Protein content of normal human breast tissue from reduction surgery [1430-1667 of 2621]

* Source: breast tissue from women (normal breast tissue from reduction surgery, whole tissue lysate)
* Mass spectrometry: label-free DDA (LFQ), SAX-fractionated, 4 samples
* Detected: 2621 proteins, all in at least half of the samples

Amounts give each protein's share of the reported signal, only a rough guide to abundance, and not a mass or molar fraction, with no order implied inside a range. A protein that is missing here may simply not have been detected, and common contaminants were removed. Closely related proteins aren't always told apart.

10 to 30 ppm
Gene name	Protein id
A2ML1	A8K2U0
AAMDC	Q9H7C9
ABCE1	P61221
ABHD10	Q9NUJ1
ABHD11	Q8NFV4
ABI1	Q8IZP0
ACBD3	Q9H3P7
ADRM1	Q16186
AFG3L2	Q9Y4W6
AGPAT2	O15120
AIFM2	Q9BRQ8
ALDH5A1	P51649
AP2S1	P53680
AP3M1	Q9Y2T2
ARPC3	O15145
ARRB1	P49407
ASMTL	O95671
ATAD3A	Q9NVI7
ATP6V1H	Q9UI12
BCL2L13	Q9BXK5
BOLA2	Q9H3K6
BST2	Q10589
BZW1	Q7L1Q6
C4B	P0C0L5
CCDC47	Q96A33
CCDC93	Q567U6
CCS	O14618
CD2AP	Q9Y5K6
CDC5L	Q99459
CDH1	P12830
CLTB	P09497
CMBL	Q96DG6
CNRIP1	Q96F85
COLGALT1	Q8NBJ5
COPE	O14579
COQ9	O75208
CPB2	Q96IY4
CPM	P14384
CRABP1	P29762
CRKL	P46109
CST3	P01034
CTNND1	O60716
CTSC	P53634
CTSZ	Q9UBR2
CUL1	Q13616
DAB2	P98082
DAD1	P61803
DAG1	Q14118
DDX42	Q86XP3
DEFA3/DEFA1	P59666
DHX15	O43143
DNAJA1	P31689
DNAJB1	P25685
DNAJB11	Q9UBS4
DOCK8	Q8NF50
DPP4	P27487
DRG1	Q9Y295
DUSP3	P51452
DYNC1LI1	Q9Y6G9
ECHDC3	Q96DC8
ECM1	Q16610
EFHD1	Q9BUP0
EIF2B2	P49770
EIF5	P55010
EPHX2	P34913
EPS15	P42566
ERO1A	Q96HE7
F11R	Q9Y624
FABP3	P05413
FAHD2A/FAHD2B	Q96GK7
FAP	Q12884
FBL	P22087
FBLN5	Q9UBX5
FECH	P22830
FHL2	Q14192
FN3K	Q9H479
FN3KRP	Q9HA64
FOLR2	P14207
GALM	Q96C23
GARS1	P41250
GART	P22102
GBP2	P32456
GCLM	P48507
GCN1	Q92616
GIMAP1	Q8WWP7
GLB1	P16278
GMDS	O60547
GMFB	P60983
GMPR2	Q9P2T1
GNAQ	P50148
GPAM	Q9HCL2
GYG1	P46976
HABP2	Q14520
HAGH	Q16775
HDAC2	Q92769
HLA-DPA1	P20036
HM13	Q8TCT9
HMGCL	P35914
HMOX2	P30519
HSPA12B	Q96MM6
IDE	P14735
IGHV5-51	A0A0C4DH38
IGLV7-46/IGLV7-43	A0A075B6I9
INF2	Q27J81
ITGB2	P05107
ITPA	Q9BY32
KGD4	P82909
LAMA5	O15230
LHPP	Q9H008
LNPK	Q9C0E8
LRPAP1	P30533
LSP1	P33241
LUC7L2	Q9Y383
LYPLA1	O75608
M6PR	P20645
MACF1	Q9UPN3
MAN2B2	Q9Y2E5
MFAP5	Q13361
MOB1A	Q9H8S9
MRC2	Q9UBG0
MRPL37	Q9BZE1
MYADM	Q96S97
MYEF2	Q9P2K5
MYO1B	O43795
MYO6	Q9UM54
NADK2	Q4G0N4
NASP	P49321
NCCRP1	Q6ZVX7
NCKAP1	Q9Y2A7
NCLN	Q969V3
NDUFC2	O95298
NDUFS6	O75380
NEK9	Q8TD19
NFKB1	P19838
NIPSNAP2	O75323
NIT1	Q86X76
NMT1	P30419
OSBP	P22059
PABPN1	Q86U42
PCK1	P35558
PCYT1A	P49585
PDCD4	Q53EL6
PDGFRB	P09619
PDLIM4	P50479
PFDN2	Q9UHV9
PFKP	Q01813
PGM5	Q15124
PITRM1	Q5JRX3
PLCD1	P51178
PLOD1	Q02809
PODN	Q7Z5L7
POGLUT3	Q7Z4H8
PPCS	Q9HAB8
PPP3CA	Q08209
PRKAA1	Q13131
PRKAG1	P54619
PSPC1	Q8WXF1
PTGES2	Q9H7Z7
PTPN11	Q06124
PTPN23	Q9H3S7
PTPRF	P10586
PURA	Q00577
PURB	Q96QR8
PWP2	Q15269
PZP	P20742
RAB5B	P61020
RABGGTA	Q92696
RAD23A	P54725
RBP7	Q96R05
RCC2	Q9P258
RDH5	Q92781
RDX	P35241
RIDA	P52758
RNF123	Q5XPI4
RPL15	P61313
RPL17	P18621
RPL19	P84098
RPL9	P32969
RPRD1B	Q9NQG5
RPS21	P63220
RPS27L	Q71UM5
RRAGC	Q9HB90
RTCA	O00442
RUFY1	Q96T51
SARG	Q9BW04
SART3	Q15020
SCAMP3	O14828
SCRN2	Q96FV2
SEC23IP	Q9Y6Y8
SEC61B	P60468
SERBP1	Q8NC51
SF1	Q15637
SF3B2	Q13435
SH3D19	Q5HYK7
SLC25A10	Q9UBX3
SLC25A20	O43772
SLC27A1	Q6PCB7
SLK	Q9H2G2
SORD	Q00796
SRC	P12931
SRM	P19623
SRPRA	P08240
SRRM2	Q9UQ35
SRRT	Q9BXP5
SRSF1	Q07955
SSR4	P51571
STAB1	Q9NY15
STAM	Q92783
STAT2	P52630
STEAP4	Q687X5
STT3B	Q8TCJ2
SUB1	P53999
SUMF2	Q8NBJ7
SUN2	Q9UH99
SYNGR2	O43760
SYNM	O15061
TAPBP	O15533
TCEA1	P23193
TFAM	Q00059
TFRC	P02786
TJP1	Q07157
TNN	Q9UQP3
TOMM40	O96008
TOMM40L	Q969M1
TOP1	P11387
TRA2B	P62995
TRMT112	Q9UI30
TWF1	Q12792
UBLCP1	Q8WVY7
UFD1	Q92890
UPF1	Q92900
UQCR10	Q9UDW1
USP7	Q93009
VPS26B	Q4G0F5
VPS28	Q9UK41
WNK1	Q9H4A3
YARS1	P54577
YKT6	O15498